## RPL9, 60S ribosomal protein L9 in Callithrix jacchus

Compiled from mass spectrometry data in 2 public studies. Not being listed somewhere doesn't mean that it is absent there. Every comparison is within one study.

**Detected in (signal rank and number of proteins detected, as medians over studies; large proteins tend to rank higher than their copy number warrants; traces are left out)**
- testicular peritubular cells  rank 470 of 2200 (1 study)
- testis  rank 1300 of 2500 (1 study)

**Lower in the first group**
- immortalized marmoset testicular peritubular cells (iMKTPC) in culture | bleomycin (25 µg/ml, 24 h, analysed after 10 days) vs DMSO vehicle | 1.7× (n=4)